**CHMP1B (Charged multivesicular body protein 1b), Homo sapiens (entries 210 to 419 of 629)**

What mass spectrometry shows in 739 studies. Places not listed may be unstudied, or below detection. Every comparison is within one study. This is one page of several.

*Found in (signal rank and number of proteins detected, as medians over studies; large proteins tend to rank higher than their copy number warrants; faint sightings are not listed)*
- SW480 cells | no. 2400 of 7200 (6 studies, 1300 to 4100)
- CD4+CCR6+ T cells | no. 2000 of 5000 (1 study)
- U251 cells | no. 2300 of 6600 (2 studies, 2200 to 2500)
- myoblasts (Homo sapiens with Zika virus) | no. 1600 of 3300 (1 study)
- mesangial cells | no. 2300 of 6800 (1 study)
- HEK293 cells | no. 2400 of 7100 (24 studies, middle half 1900 to 3200)
- melanoma tumor | no. 1500 of 2700 (1 study)
- skin | no. 1800 of 4100 (4 studies, 1400 to 2000)
- cerebellum | no. 1700 of 3700 (1 study)
- colorectal adenoma | no. 2100 of 5200 (2 studies, 1900 to 2200)
- Huh7 cells (Homo sapiens with MERS coronavirus) | no. 2400 of 6900 (1 study)
- THP-1 macrophages | no. 2100 of 5500 (6 studies, 850 to 3300)
- brain | no. 2200 of 5700 (2 studies, 1500 to 2800)
- BT-474 cells | no. 2200 of 5800 (4 studies, 1700 to 3400)
- fibroblasts (Homo sapiens with Murine respirovirus) | no. 2500 of 7300 (1 study)
- MO3.13 cells | no. 1300 of 2000 (1 study)
- HEK293 Flp-In cells | no. 2700 of 8400 (1 study)
- mammary xenograft tumor (Homo sapiens with Mus musculus) | no. 2600 of 8100 (1 study)
- HFFF-TERT fibroblasts | no. 2400 of 6900 (2 studies, 1900 to 2900)
- heart | no. 1900 of 4200 (1 study)
- regulatory T cells | no. 1600 of 3100 (1 study)
- cervical squamous cell carcinoma cells | no. 2300 of 6300 (1 study)
- white matter | no. 1800 of 3600 (3 studies, 1700 to 3500)
- rectal cancer | no. 1900 of 4000 (1 study)
- gastric cancer cell lines | no. 2500 of 7500 (1 study)
- myoblasts | no. 1700 of 3400 (1 study)
- amniotic fluid cells | no. 1400 of 2200 (2 studies, 1100 to 1700)
- aortic endothelial cells | no. 2300 of 6100 (2 studies, 2200 to 2500)
- anterior lens capsule | no. 2200 of 5500 (1 study)
- monocyte-derived macrophages | no. 2300 of 5700 (6 studies, 990 to 3000)
- right atrium | no. 2200 of 5200 (2 studies, 2100 to 2200)
- Mast97 cells | no. 2800 of 8700 (1 study)
- coronary artery smooth muscle cells | no. 1900 of 4000 (1 study)
- PC-3 cells | no. 2500 of 6900 (5 studies, 860 to 4100)
- ventricular zone | no. 1500 of 2600 (1 study)
- brainstem organoids | no. 1600 of 3000 (1 study)
- OVCAR-8 cells | no. 2300 of 6000 (1 study)
- peripheral blood mononuclear cells | no. 2400 of 6100 (4 studies, 1300 to 3700)
- conventional CD4+ T cells | no. 1600 of 3000 (1 study)
- kidney tubular epithelial cells | no. 2900 of 9200 (1 study)
- U1 cells (Homo sapiens with Human immunodeficiency virus 1) | no. 2400 of 6400 (1 study)
- A2780 cells | no. 2600 of 7600 (2 studies, 2500 to 2800)
- dermal lymphatic endothelial cells | no. 2100 of 4600 (1 study)
- WM239A cells | no. 2600 of 7200 (1 study)
- SaOS-2 cells | no. 2300 of 5400 (2 studies, 1100 to 3400)
- H441 cells | no. 2700 of 7700 (2 studies, 2000 to 3400)
- Ewing sarcoma cells | no. 2600 of 7300 (1 study)
- monocytes (Homo sapiens with Zika virus) | no. 1600 of 2800 (1 study)
- embryonic stem cells | no. 2600 of 7200 (5 studies, 1400 to 3600)
- PANC-1 and stellate cell co-culture | no. 1500 of 2200 (1 study)
- nasal epithelium ALI culture | no. 2000 of 4300 (1 study)
- K562 cells | no. 2500 of 6500 (12 studies, middle half 2000 to 3300)
- pancreatic cancer cells | no. 2000 of 4000 (1 study)
- urothelial cells | no. 2700 of 7500 (1 study)
- HEK293T cells | no. 2500 of 6400 (14 studies, middle half 1800 to 3900)
- iPSC-derived myoblasts | no. 2400 of 5700 (1 study)
- THP-1 macrophages (Homo sapiens with Vaccinia virus) | no. 2700 of 7200 (1 study)
- iPSC-derived neuronal cells | no. 2800 of 7600 (1 study)
- HFF-1 cells | no. 2600 of 6500 (2 studies, 2300 to 2800)
- liver | no. 2300 of 5400 (6 studies, 1800 to 3200)
- MDA-MB-468 cells | no. 2500 of 6200 (4 studies, 1900 to 2900)
- JeKo-1 cells | no. 2400 of 5500 (1 study)
- transplanted colon organoids | no. 2200 of 4700 (1 study)
- QBI-293 cells | no. 2700 of 7000 (1 study)
- nasal mucosa | no. 2000 of 4000 (1 study)
- iPSC-derived astrocytes | no. 2600 of 6800 (4 studies, 1500 to 4200)
- SupT1 cells | no. 1500 of 2300 (1 study)
- HT-1080 cells | no. 2700 of 6900 (2 studies, 2200 to 3200)
- A549 cells (Homo sapiens with Influenza A virus) | no. 2700 of 7100 (4 studies, 1400 to 3900)
- ARPE-19 cells | no. 2600 of 6600 (2 studies, 1400 to 3800)
- HFFF-TERT fibroblasts (Homo sapiens with Human betaherpesvirus 5) | no. 2700 of 7000 (2 studies, 1100 to 4300)
- A549 cells (Homo sapiens with Simian adenovirus Y25 with Severe acute respiratory syndrome coronavirus 2) | no. 2600 of 6400 (1 study)
- nasal epithelium ALI culture (Homo sapiens with Severe acute respiratory syndrome coronavirus 2) | no. 2100 of 4300 (1 study)
- memory T cells | no. 2400 of 5500 (1 study)
- 3D bone model | no. 1900 of 3300 (1 study)
- MCF-7 cells | no. 2600 of 6400 (15 studies, middle half 1700 to 3400)
- NCI-H1568 cells | no. 2700 of 7200 (1 study)
- HAP1 cells | no. 2700 of 7100 (9 studies, middle half 2600 to 2900)
- urothelial cells (Homo sapiens with BK polyomavirus) | no. 2800 of 7500 (1 study)
- OPM-2 cells | no. 2900 of 8100 (1 study)
- iPSC-derived neural cells | no. 3000 of 8300 (1 study)
- endothelial colony forming cells | no. 3000 of 8300 (1 study)
- H1792 cells | no. 1800 of 2900 (1 study)
- esophageal epithelium | no. 1600 of 2500 (1 study)
- left ventricle | no. 2300 of 4700 (4 studies, 1500 to 2700)
- olfactory bulb | no. 1900 of 3300 (1 study)
- mammary epithelial and breast cancer cell lines | no. 2200 of 4300 (1 study)
- left atrium | no. 2400 of 5300 (1 study)
- RPE1 cells | no. 2200 of 4200 (2 studies, 1500 to 2900)
- SK-MEL-2 cells | no. 2700 of 6600 (1 study)
- BT-549 cells | no. 2600 of 5900 (4 studies, 1100 to 3000)
- blood platelets | no. 2000 of 3700 (2 studies, 1700 to 2400)
- fibroblasts (Homo sapiens with Human betaherpesvirus 5) | no. 2800 of 6900 (1 study)
- neural stem cells | no. 3100 of 8400 (2 studies, 2100 to 4100)
- pancreas | no. 2700 of 6200 (3 studies, 1500 to 2800)
- kidney organoids | no. 2000 of 3500 (1 study)
- OECM-1 cells | no. 2800 of 6700 (1 study)
- mobilized peripheral blood CD34+ cells | no. 3100 of 8300 (1 study)
- BeWo b30 cells | no. 2000 of 3400 (1 study)
- AML cells | no. 2700 of 6300 (2 studies, 2300 to 3100)
- LP-1 cells | no. 3100 of 8100 (1 study)
- MM.1S cells | no. 2700 of 6400 (6 studies, 1500 to 4300)
- 1BR3-hTERT cells | no. 3000 of 7400 (1 study)
- leukemic stem/progenitor cells | no. 3000 of 7800 (1 study)
- foreskin fibroblasts | no. 2900 of 7200 (1 study)
- imBMEP-A cells | no. 2000 of 3500 (1 study)
- SNU-423 cells | no. 2800 of 6600 (1 study)
- PSN1 cells | no. 3300 of 8900 (1 study)
- glioblastoma cells | no. 3000 of 7200 (3 studies, 2800 to 4100)
- thymus | no. 1900 of 3100 (1 study)
- LGG275 astrocytoma cells | no. 2600 of 5300 (1 study)
- Caco-2 cells (Homo sapiens with Severe acute respiratory syndrome coronavirus 2) | no. 2500 of 5100 (4 studies, 1900 to 3000)
- Ewing sarcoma xenograft tumors (Homo sapiens with Mus musculus) | no. 2600 of 5600 (1 study)
- HCT116 cells | no. 2900 of 6700 (14 studies, middle half 2600 to 3900)
- myocardium | no. 1900 of 2800 (1 study)
- jejunal enterocytes | no. 2800 of 6200 (1 study)
- cortical organoids | no. 2500 of 4900 (2 studies, 2000 to 2900)
- induced neurons | no. 3100 of 7600 (3 studies, 1500 to 3900)
- Huh7 cells (Homo sapiens with SARS coronavirus) | no. 2800 of 6500 (1 study)
- EGI-1 cells | no. 2700 of 5800 (1 study)
- MRC-5 cells | no. 2700 of 5900 (1 study)
- PeTa cells | no. 2200 of 3700 (1 study)
- RKO cells | no. 3000 of 7000 (5 studies, 860 to 4800)
- HPAF-II cells | no. 2500 of 4900 (1 study)
- low-density neutrophils | no. 2000 of 3200 (1 study)
- umbilical vein endothelial cells | no. 2800 of 5900 (3 studies, 2300 to 3100)
- substantia nigra | no. 2500 of 5000 (2 studies, 2200 to 2900)
- brain microvascular endothelial cells | no. 2500 of 4700 (4 studies, 2100 to 4800)
- LS180 cells | no. 3700 of 11000 (1 study)
- RPMI 8226 cells | no. 2500 of 4900 (1 study)
- MKL-1 cells (Homo sapiens with Merkel cell polyomavirus) | no. 2300 of 3900 (1 study)
- MOLM-13 cells | no. 3100 of 7600 (2 studies, 2700 to 3600)
- JSQ-3 cells | no. 2100 of 3300 (1 study)
- colon submucosa/wall | no. 2000 of 3000 (1 study)
- Caco-2 cells | no. 2800 of 6000 (4 studies, 2600 to 3900)
- BJ-5ta cells | no. 2900 of 6400 (1 study)
- fibroblasts (Homo sapiens with human cytomegalovirus) | no. 3000 of 6600 (1 study)
- BE(2)-C cells | no. 3100 of 7400 (1 study)
- MelJuSo cells | no. 3000 of 6700 (1 study)
- MDA-MB-231 cells | no. 2900 of 6000 (16 studies, middle half 2300 to 3600)
- enteroids | no. 2900 of 6300 (1 study)
- MRC-5 cells (Homo sapiens with Simian adenovirus Y25 with Severe acute respiratory syndrome coronavirus 2) | no. 2800 of 5900 (1 study)
- A375 cells | no. 2900 of 6200 (7 studies, 2100 to 4500)
- SQ20B cells | no. 2100 of 3200 (1 study)
- 293T cells (Homo sapiens with Severe acute respiratory syndrome coronavirus 2) | no. 3200 of 7600 (1 study)
- C3A cells | no. 2200 of 3400 (1 study)
- SK-MEL-28 cells | no. 3100 of 7000 (2 studies, 2000 to 4200)
- Huh7 cells (Homo sapiens with Severe acute respiratory syndrome coronavirus 2) | no. 2900 of 5900 (2 studies, 2600 to 3100)
- placental villi (Homo sapiens with Zika virus) | no. 2100 of 3200 (1 study)
- CD8+ CAR-T cells | no. 3000 of 6400 (1 study)
- proximal tubular epithelial cells | no. 3000 of 6400 (1 study)
- skin-derived mast cells | no. 2400 of 4100 (1 study)
- renal proximal tubular epithelial cells | no. 3300 of 7500 (1 study)
- HepG2 cells | no. 3300 of 7700 (13 studies, middle half 2500 to 3900)
- prostate cancer organoids | no. 3200 of 7100 (1 study)
- interventricular septum | no. 2800 of 5400 (1 study)
- HPNE cells | no. 2700 of 4900 (1 study)
- LNCaP AI cells | no. 3100 of 6700 (1 study)
- 293T cells | no. 3300 of 7600 (1 study)
- hepatocytes | no. 2400 of 3900 (2 studies, 2300 to 2500)
- HCC1937 cells | no. 2500 of 4100 (1 study)
- high-grade glioma | no. 2600 of 4600 (1 study)
- HaCaT cells | no. 3400 of 7700 (2 studies, 3200 to 3600)
- 1321N1 cells | no. 4000 of 11000 (1 study)
- cardiac organoids | no. 3200 of 6600 (1 study)
- teratoma | no. 2300 of 3400 (1 study)
- OCI-Ly1 cells | no. 3500 of 7900 (1 study)
- renal proximal tubular epithelial cells (Homo sapiens with BK polyomavirus) | no. 3400 of 7500 (1 study)
- kidney cortex | no. 3100 of 6200 (1 study)
- BT-20 cells | no. 3100 of 6000 (2 studies, 1600 to 4600)
- oral squamous cell carcinoma | no. 2700 of 4600 (1 study)
- cancer-associated fibroblasts | no. 3300 of 6700 (2 studies, 2100 to 4400)
- H4 neuroglioma cells | no. 2300 of 3500 (1 study)
- SW1990 cells | no. 3400 of 7000 (1 study)
- HL-60 cells | no. 3100 of 5700 (3 studies, 1600 to 3800)
- HaCaT cells (Homo sapiens with Human alphaherpesvirus 1) | no. 3100 of 5800 (1 study)
- U2OS cells | no. 3000 of 5400 (7 studies, 1800 to 3900)
- lymphoma cell lines | no. 3900 of 9100 (1 study)
- primary hepatocytes | no. 3000 of 5400 (2 studies, 2800 to 3200)
- SW1463 cells | no. 3800 of 8600 (1 study)
- cancer cell lines | no. 3400 of 6900 (2 studies, 2400 to 4500)
- dermal fibroblasts | no. 3200 of 5800 (6 studies, 1400 to 3600)
- hippocampal graft (Homo sapiens with Mus musculus) | no. 3600 of 7600 (1 study)
- hippocampus | no. 2700 of 4200 (3 studies, 1400 to 3300)
- pancreatic stellate cells | no. 2700 of 4200 (1 study)
- DLD-1 cells | no. 4000 of 8900 (3 studies, 2400 to 4600)
- A-498 cells | no. 3600 of 7400 (1 study)
- HT-29 cells | no. 3800 of 8300 (4 studies, 1800 to 4600)
- HPAC cells | no. 3300 of 6100 (1 study)
- MIA PaCa-2 cells | no. 3500 of 6800 (5 studies, 2700 to 3800)
- SIG-M5 cells | no. 3200 of 5800 (1 study)
- metastatic pancreatic ductal adenocarcinoma tumor | no. 3500 of 7000 (1 study)
- SK-N-SH cells (Homo sapiens with Severe acute respiratory syndrome coronavirus 2) | no. 2900 of 4600 (1 study)
- HMy2.C1R cells | no. 3700 of 7700 (1 study)
- iPSC-derived retinal pigment epithelium | no. 3700 of 7600 (1 study)
- breast | no. 3400 of 6600 (2 studies, 1700 to 5100)
- U-937 cells | no. 3400 of 6400 (3 studies, 1900 to 3500)
- A549 cells (Homo sapiens with Influenza B virus) | no. 3100 of 5300 (1 study)
- AML blasts | no. 3200 of 5800 (2 studies, 3100 to 3300)
- PLB-985 cells | no. 3300 of 5900 (1 study)
- MOLT-4 cells | no. 3200 of 5600 (2 studies, 2300 to 4000)
- entorhinal cortex | no. 3000 of 4800 (1 study)
- A673 cells | no. 3300 of 5900 (2 studies, 3000 to 3600)
- hepatic stellate cells | no. 3500 of 6400 (1 study)
- OE33 cells | no. 3200 of 5500 (1 study)
- Hs 578T cells | no. 3300 of 5800 (1 study)
- T47D cells | no. 3300 of 5700 (4 studies, 1900 to 3800)
- SCC13 cells | no. 2900 of 4400 (1 study)
- liver sinusoidal endothelial cells | no. 3600 of 6800 (1 study)
- T2 cells | no. 3000 of 4700 (1 study)